# PDZ and LIM domain 5 (PDLIM5) in Canis lupus [E2RBA8]

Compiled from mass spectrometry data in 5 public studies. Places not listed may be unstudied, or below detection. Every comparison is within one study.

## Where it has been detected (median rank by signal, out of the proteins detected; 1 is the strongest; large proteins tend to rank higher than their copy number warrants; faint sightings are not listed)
• endothelial colony-forming cells | rank 760 of 7200 (1 study)
• mammary tumor | rank 940 of 2000 (1 study)
• MDCK cells (Canis lupus familiaris with Influenza A virus) | rank 830 of 1300 (1 study)
• SI-6 cells (Canis lupus familiaris with Influenza A virus) | rank 860 of 1300 (1 study)

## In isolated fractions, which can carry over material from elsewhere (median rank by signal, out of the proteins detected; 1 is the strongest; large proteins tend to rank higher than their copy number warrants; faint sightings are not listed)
• ileum, mucus | rank 930 of 3100 (1 study)

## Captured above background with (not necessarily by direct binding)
• Pals1-APEX2-EGFP with H2O2 (0 min) vs no-peroxide control [streptavidin pull-downs of APEX2 proximity-labelled proteins from MDCK-II cells]: 14× (n=3)